Title: Homo sapiens MOGS – Mannosyl-oligosaccharide glucosidase [Q13724] (entries 1 to 274 of 1097)

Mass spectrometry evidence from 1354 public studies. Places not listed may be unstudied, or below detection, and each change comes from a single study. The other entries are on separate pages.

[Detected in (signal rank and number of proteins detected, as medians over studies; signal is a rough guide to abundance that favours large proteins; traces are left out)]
placental villi; rank 120 of 3200 (1 study)
placental villi (Homo sapiens with Zika virus); rank 130 of 3200 (1 study)
aortic smooth muscle cells; rank 170 of 5300 (1 study)
Burkitt lymphoma tumor; rank 180 of 4900 (1 study)
iPSC-derived endothelial cells; rank 240 of 6700 (1 study)
placenta barrier model; rank 260 of 7000 (1 study)
SU.86.86 cells; rank 280 of 7900 (1 study)
SaOS-2 cells; rank 270 of 7000 (1 study)
OV231 cells; rank 280 of 7200 (1 study)
exocrine pancreas; rank 250 of 5800 (2 studies, 200 to 300)
intestinal epithelial cell monolayers; rank 280 of 5500 (1 study)
RH36 cells; rank 250 of 4300 (1 study)
iPSC-derived cardioids; rank 260 of 4600 (1 study)
internal thoracic artery endothelial cells; rank 220 of 3000 (1 study)
KYSE-270 cells; rank 360 of 8300 (1 study)
PEO1 cells; rank 330 of 6300 (1 study)
jejunal enteroids; rank 350 of 6700 (1 study)
RMG-1 cells; rank 230 of 2500 (1 study)
astrocytes (Homo sapiens with Severe acute respiratory syndrome coronavirus 2); rank 350 of 5600 (1 study)
bone marrow-derived mesenchymal stromal cells; rank 120 of 650 (1 study)
chorionic villi; rank 160 of 1100 (2 studies, 65 to 260)
HepAD38 cells; rank 320 of 4400 (1 study)
induced hepatocytes; rank 370 of 5900 (1 study)
valve interstitial cells; rank 420 of 7600 (1 study)
AML blasts; rank 380 of 5800 (2 studies, 200 to 550)
patient-derived tumoroids; rank 400 of 6600 (1 study)
VM-Cub-1 cells; rank 250 of 2400 (1 study)
PSN1 cells; rank 480 of 8900 (1 study)
craniopharyngioma; rank 300 of 3600 (1 study)
blood outgrowth endothelial cells; rank 470 of 8300 (1 study)
proximal tubular epithelial cells; rank 420 of 6400 (1 study)
acute myeloid leukemia cells; rank 340 of 4300 (1 study)
astrocytes (Homo sapiens with Human immunodeficiency virus 1 with Severe acute respiratory syndrome coronavirus 2); rank 390 of 5600 (1 study)
hepatic stellate cells; rank 420 of 6400 (1 study)
TT cells; rank 480 of 8100 (1 study)
N/TERT-1 keratinocytes; rank 440 of 6900 (1 study)
lung microvascular endothelial cells; rank 360 of 4600 (1 study)
skin tumor; rank 440 of 6500 (1 study)
HBLAK cells; rank 270 of 2400 (1 study)
liver sinusoidal endothelial cells; rank 460 of 6800 (1 study)
cultured cancer cells; rank 500 of 8300 (1 study)
lentoid bodies; rank 520 of 8700 (1 study)
pancreas; rank 360 of 3600 (6 studies, 85 to 1100)
pancreatic β-like cell spheroids; rank 300 of 2400 (1 study)
mammary xenograft tumor (Homo sapiens with Mus musculus); rank 550 of 8100 (1 study)
HepG2 cells; rank 470 of 5800 (21 studies, middle half 390 to 860)
NUGC-4 cells; rank 300 of 2300 (1 study)
OVCAR-3 cells; rank 600 of 8700 (2 studies, 210 to 990)
COR-L24 cells; rank 600 of 8500 (1 study)
MCF7-TR cells; rank 370 of 3100 (1 study)
liver endothelial cells; rank 610 of 8400 (1 study)
pancreatic islets; rank 450 of 4700 (3 studies, 400 to 770)
Hep3B2.1-7 cells; rank 540 of 6600 (1 study)
jejunal mucosa; rank 540 of 6400 (1 study)
urothelial tumoroids; rank 420 of 3800 (1 study)
enteroids; rank 540 of 6300 (1 study)
C3A cells; rank 400 of 3400 (1 study)
bladder cancer cell lines; rank 480 of 4900 (1 study)
articular chondrocytes; rank 590 of 7200 (1 study)
1321N1 cells; rank 720 of 11000 (1 study)
D283 Med cells; rank 680 of 9600 (1 study)
iPSC-derived astrocytes; rank 570 of 6800 (4 studies, 230 to 690)
peripheral blood AML blasts; rank 520 of 5500 (1 study)
urothelial tumor cells; rank 430 of 3700 (1 study)
NCI-H660 cells; rank 680 of 9500 (1 study)
SK-MEL-28 cells; rank 580 of 7000 (2 studies, 520 to 640)
oral squamous cell carcinoma; rank 470 of 4600 (1 study)
OVSAHO cells; rank 510 of 5000 (1 study)
UPMM3 cells; rank 410 of 3200 (1 study)
primary hepatocytes; rank 500 of 4900 (3 studies, 430 to 1000)
pancreatic neuroendocrine neoplasm; rank 610 of 7000 (1 study)
hepatocytes; rank 440 of 3500 (7 studies, 280 to 790)
lung endothelial cells; rank 680 of 8500 (1 study)
AML cells; rank 570 of 6000 (3 studies, 560 to 1200)
DKFZ-BT66 cells; rank 560 of 5700 (1 study)
OMM2.3 cells; rank 440 of 3300 (1 study)
RD cells; rank 670 of 7700 (2 studies, 460 to 880)
SW1710 cells; rank 390 of 2500 (1 study)
cholangiocytes; rank 670 of 7500 (1 study)
ACH-3P cells; rank 390 of 2600 (1 study)
Tig120 fibroblasts; rank 460 of 3500 (1 study)
intestinal organoid monolayers (Homo sapiens with microbial community); rank 620 of 6300 (1 study)
Huh7 cells (Homo sapiens with MERS coronavirus); rank 650 of 6900 (1 study)
UPMM2 cells; rank 430 of 3000 (1 study)
kidney endothelial cells; rank 720 of 8500 (1 study)
fibroblasts (Homo sapiens with Human betaherpesvirus 5); rank 660 of 6900 (1 study)
cervical squamous cell carcinoma cells; rank 640 of 6300 (1 study)
brain microvascular endothelial cells; rank 560 of 4900 (5 studies, 490 to 730)
endometrial organoids; rank 260 of 1100 (1 study)
jejunal enterocytes; rank 640 of 6200 (1 study)
cardiac endothelial cells; rank 750 of 8400 (1 study)
neural stem cells; rank 750 of 8400 (2 studies, 460 to 1000)
HMy2.C1R cells; rank 730 of 7700 (1 study)
epidermal keratinocytes; rank 480 of 3400 (2 studies, 300 to 670)
hCMEC/D3 cells; rank 620 of 5500 (2 studies, 300 to 930)
NCI-H929 cells; rank 770 of 8500 (1 study)
glioblastoma cells; rank 670 of 6400 (5 studies, 350 to 1400)
metastatic pancreatic ductal adenocarcinoma tumor; rank 700 of 7000 (1 study)
HMC3 cells; rank 760 of 8100 (2 studies, 580 to 940)
synovial fibroblasts; rank 660 of 6000 (1 study)
MKN45 cells; rank 420 of 2400 (1 study)
peripheral blood leukemia cells; rank 650 of 5600 (3 studies, 540 to 780)
HSMM-C3 cells; rank 560 of 4100 (1 study)
HFE145 cells; rank 430 of 2400 (1 study)
granulosa cells; rank 550 of 4000 (4 studies, 400 to 680)
prostate cancer cells; rank 730 of 7100 (3 studies, 350 to 1800)
NB4 cells; rank 610 of 4900 (2 studies, 560 to 660)
aortic endothelial cells; rank 680 of 6100 (2 studies, 680 to 690)
endothelial colony forming cells; rank 800 of 8300 (1 study)
PNT1A cells; rank 640 of 5300 (1 study)
Calu-3 cells (Homo sapiens with Severe acute respiratory syndrome coronavirus 2); rank 760 of 7400 (4 studies, 700 to 1200)
KM12 cells; rank 660 of 5500 (2 studies, 620 to 690)
bile duct; rank 600 of 4600 (1 study)
epithelium overlying fibroblastic foci; rank 440 of 2500 (1 study)
bronchial epithelial cells (Homo sapiens with Severe acute respiratory syndrome-related coronavirus); rank 650 of 5400 (1 study)
maternal-fetal contact region; rank 310 of 1200 (1 study)
pericytes; rank 720 of 6500 (1 study)
lung tumor; rank 620 of 4700 (5 studies, 450 to 1300)
bronchial epithelial cells (Homo sapiens with Severe acute respiratory syndrome coronavirus 2); rank 660 of 5400 (1 study)
iPSC-derived cardiac cells; rank 740 of 6800 (1 study)
brain endothelial cells; rank 830 of 8500 (1 study)
bone marrow mesenchymal stem cells; rank 670 of 5500 (2 studies, 390 to 950)
CHP-212 cells; rank 400 of 1900 (1 study)
AMO-1 cells; rank 660 of 5300 (1 study)
ovarian carcinoma; rank 600 of 4400 (1 study)
OV81.2 cells; rank 770 of 7200 (1 study)
pleura; rank 690 of 5500 (1 study)
placenta; rank 410 of 2000 (2 studies, 400 to 430)
choroid plexus organoids; rank 740 of 6300 (1 study)
colon organoids; rank 680 of 5400 (2 studies, 480 to 880)
peripheral blood leukocytes; rank 590 of 4100 (1 study)
tumor pericytes; rank 700 of 5600 (1 study)
vertebra bone marrow; rank 690 of 5400 (1 study)
myospheres; rank 470 of 2500 (1 study)
liver spheroids; rank 580 of 3700 (2 studies, 530 to 620)
H4 cells; rank 680 of 5100 (1 study)
KURAMOCHI cells; rank 680 of 5100 (1 study)
HUVEC; rank 740 of 6000 (7 studies, 280 to 1100)
trophectoderm-like cells; rank 890 of 8600 (1 study)
embryo; rank 330 of 1200 (1 study)
SW1463 cells; rank 890 of 8600 (1 study)
bone marrow plasma cells; rank 680 of 4900 (2 studies, 560 to 800)
NCH82 cells; rank 490 of 2600 (1 study)
dermal microvascular endothelial cells; rank 800 of 6700 (2 studies, 670 to 920)
kidney tubules; rank 690 of 5000 (1 study)
SCaBER cells; rank 720 of 5400 (1 study)
Calu-3 cells; rank 850 of 7400 (2 studies, 550 to 1100)
differentiated neural progenitor cells; rank 760 of 5900 (1 study)
EOL-1 cells; rank 770 of 5900 (1 study)
HFF cells infected with parasites (Toxoplasma gondii with Homo sapiens); rank 640 of 4000 (1 study)
EGI-1 cells; rank 780 of 5800 (1 study)
chronic lymphocytic leukemia cells; rank 630 of 3800 (3 studies, 590 to 900)
A375R cells; rank 770 of 5600 (1 study)
liver; rank 700 of 4700 (21 studies, middle half 580 to 860)
limbal epithelial stem cells; rank 660 of 4100 (1 study)
THP-1 macrophages (Homo sapiens with Vaccinia virus); rank 880 of 7200 (1 study)
Caco-2 cells; rank 700 of 4500 (7 studies, 230 to 3800)
OKF6/TERT1 cells; rank 680 of 4100 (1 study)
cortical organoids; rank 740 of 4900 (4 studies, 560 to 990)
astrocytes; rank 670 of 4000 (3 studies, 280 to 1300)
WI-38 cells; rank 530 of 2500 (1 study)
SNU-423 cells; rank 870 of 6600 (1 study)
CHLA-266 cells; rank 560 of 2700 (1 study)
pelvis bone marrow; rank 790 of 5500 (1 study)
CaOV3 cells; rank 760 of 5000 (1 study)
prostate cancer organoids; rank 910 of 7100 (1 study)
NCI-H23 cells; rank 800 of 5400 (2 studies, 340 to 1300)
gingival fibroblasts (Homo sapiens with Human alphaherpesvirus 1); rank 780 of 5200 (1 study)
kidney tubular epithelial cells; rank 1000 of 9200 (1 study)
BPH1 cells; rank 430 of 1600 (1 study)
BJ fibroblasts; rank 540 of 2500 (1 study)
amnion; rank 500 of 2100 (1 study)
dermal lymphatic endothelial cells; rank 750 of 4600 (1 study)
metastatic tumor; rank 500 of 2100 (1 study)
HEK293T cells (Homo sapiens with Severe acute respiratory syndrome coronavirus 2); rank 800 of 5200 (1 study)
NB1 cells; rank 1000 of 8300 (2 studies, 990 to 1000)
PLB-985 cells; rank 860 of 5900 (1 study)
HFF-1 cells (Homo sapiens with Human betaherpesvirus 5); rank 790 of 5100 (1 study)
SW1990 cells; rank 930 of 7000 (1 study)
CD34+ bone marrow cells; rank 720 of 4100 (1 study)
osteoblasts; rank 940 of 7100 (1 study)
ovarian tumor; rank 960 of 7300 (3 studies, 670 to 1200)
bone marrow; rank 700 of 3800 (2 studies, 650 to 750)
TEX cells; rank 930 of 6800 (1 study)
1BR3-hTERT cells; rank 980 of 7400 (1 study)
T-REx-293 cells; rank 960 of 7100 (2 studies, 660 to 1300)
colorectal adenoma; rank 820 of 5200 (2 studies, 620 to 1000)
medulloblastoma; rank 1000 of 7700 (2 studies, 960 to 1000)
LS180 cells; rank 1200 of 11000 (1 study)
colorectal cancer organoids; rank 900 of 6200 (3 studies, 430 to 1600)
liver metastasis; rank 960 of 7000 (1 study)
OE33 cells; rank 780 of 4600 (2 studies, 710 to 850)
H441 cells; rank 1000 of 7600 (3 studies, 610 to 1100)
SIG-M5 cells; rank 880 of 5800 (1 study)
NIH:OVCAR-3 cells; rank 810 of 4900 (1 study)
vertebra; rank 880 of 5700 (1 study)
H1299 cells; rank 990 of 7300 (3 studies, 980 to 2200)
gastric cancer cell lines; rank 1000 of 7500 (1 study)
ML-2 cells; rank 890 of 5800 (1 study)
1411H cells; rank 530 of 2100 (1 study)
NCI-H1568 cells; rank 990 of 7200 (1 study)
Huh7 cells; rank 980 of 7000 (12 studies, middle half 680 to 1100)
SW480 cells; rank 960 of 6700 (8 studies, middle half 900 to 1500)
leukemic stem/progenitor cells; rank 1000 of 7800 (1 study)
ME-1 cells; rank 890 of 5800 (1 study)
bone marrow mesenchymal stromal cells; rank 810 of 4800 (2 studies, 530 to 1100)
3D bone model; rank 680 of 3300 (1 study)
Huh7 cells (Homo sapiens with SARS coronavirus); rank 950 of 6500 (1 study)
stem cell-derived cerebral organoids; rank 880 of 5600 (1 study)
medulloblastoma tumor; rank 1100 of 8300 (1 study)
synovial membrane; rank 990 of 7000 (1 study)
MEG-01 cells; rank 1000 of 7300 (2 studies, 550 to 1500)
bronchoalveolar lavage fluid; rank 800 of 4600 (1 study)
Kasumi-1 cells; rank 860 of 5200 (2 studies, 840 to 870)
HD-MB03 cells; rank 780 of 4300 (2 studies, 690 to 870)
endothelial cells; rank 610 of 2700 (2 studies, 590 to 640)
esophagus; rank 810 of 4600 (4 studies, 400 to 1000)
temporal artery; rank 770 of 4200 (1 study)
DU145 cells; rank 940 of 6200 (2 studies, 760 to 1100)
KM12SM cells; rank 980 of 6700 (1 study)
cultured adipocytes; rank 930 of 6000 (1 study)
breast tumor; rank 770 of 4100 (7 studies, 570 to 1100)
trophoblast stem cells; rank 870 of 5200 (2 studies, 840 to 900)
retinal pigment epithelium; rank 1000 of 7100 (1 study)
KM12C cells; rank 1000 of 6800 (1 study)
glioblastoma stem cells; rank 660 of 2900 (2 studies, 390 to 920)
Expi293F cells; rank 710 of 3400 (1 study)
MIA PaCa-2 cells; rank 910 of 5600 (10 studies, middle half 770 to 1100)
Mono-Mac-6 cells; rank 950 of 6000 (1 study)
monocytes (Homo sapiens with Zika virus); rank 660 of 2800 (1 study)
QH cells; rank 730 of 3500 (1 study)
Mast97 cells; rank 1200 of 8700 (1 study)
U-87 MG cells; rank 890 of 5200 (4 studies, 110 to 1100)
cytotrophoblast progenitor cells; rank 670 of 2900 (1 study)
MCF7 and T47D cells; rank 1100 of 7400 (1 study)
adrenal gland; rank 990 of 6300 (3 studies, 720 to 1300)
nasal mucosa; rank 790 of 4000 (1 study)
fibroblasts; rank 950 of 5700 (6 studies, 590 to 3400)
pericytes (Homo sapiens with Human immunodeficiency virus 1 with Severe acute respiratory syndrome coronavirus 2); rank 1000 of 6500 (1 study)
coronary artery endothelial cells; rank 790 of 3900 (4 studies, 440 to 2800)
Caco-2 cells (Homo sapiens with Severe acute respiratory syndrome coronavirus 2); rank 900 of 5100 (4 studies, 420 to 1600)
skin dermal-epidermal junction; rank 380 of 920 (1 study)
cardiac fibroblasts; rank 720 of 3200 (2 studies, 470 to 960)
induced pluripotent stem cells; rank 1100 of 7300 (18 studies, middle half 720 to 1600)
KCNR cells; rank 1200 of 8700 (1 study)
low-grade serous ovarian cancer cells; rank 740 of 3400 (1 study)
AC16 cells; rank 1000 of 6500 (2 studies, 850 to 1200)
pericytes (Homo sapiens with Severe acute respiratory syndrome coronavirus 2); rank 1000 of 6500 (1 study)
IGROV1 cells; rank 930 of 5200 (1 study)
mobilized peripheral blood CD34+ cells; rank 1200 of 8300 (1 study)
MAST109 cells; rank 1200 of 8700 (1 study)
hepatocyte spheroids; rank 740 of 3200 (3 studies, 550 to 870)
HT-29 cells; rank 1100 of 7100 (6 studies, 260 to 2400)
macrophages; rank 790 of 3600 (2 studies, 490 to 1100)
OECM-1 cells; rank 1100 of 6700 (1 study)
JJN-3 cells; rank 1200 of 8400 (1 study)
pancreatic cancer cells; rank 1000 of 6300 (3 studies, 200 to 1100)
ERα-CALUX cells; rank 920 of 4700 (1 study)
A431 cells; rank 1000 of 6200 (4 studies, 910 to 1100)
PL-21 cells; rank 1000 of 5700 (1 study)
diffuse intrinsic pontine glioma cells; rank 690 of 2600 (1 study)
pelvis; rank 990 of 5400 (1 study)
trophectoderm stem cells; rank 740 of 3000 (1 study)
dermis; rank 680 of 2500 (2 studies, 460 to 890)
mesenchymal stem cells; rank 930 of 4800 (4 studies, 670 to 2200)
sperm; rank 910 of 4500 (6 studies, 500 to 1700)
BxPC-3 cells; rank 780 of 3300 (3 studies, 780 to 1600)
umbilical vein endothelial cells; rank 990 of 5400 (5 studies, 650 to 1200)
pancreatic duct-like organoids; rank 970 of 5200 (2 studies, 620 to 1300)
bone marrow stromal stem cells; rank 820 of 3700 (1 study)
neuroepithelial stem cells; rank 770 of 3200 (1 study)
LN-229 cells; rank 730 of 2900 (1 study)
glioma stem cells; rank 1100 of 7000 (3 studies, 560 to 1400)
DAOY cells; rank 1100 of 5900 (2 studies, 920 to 1200)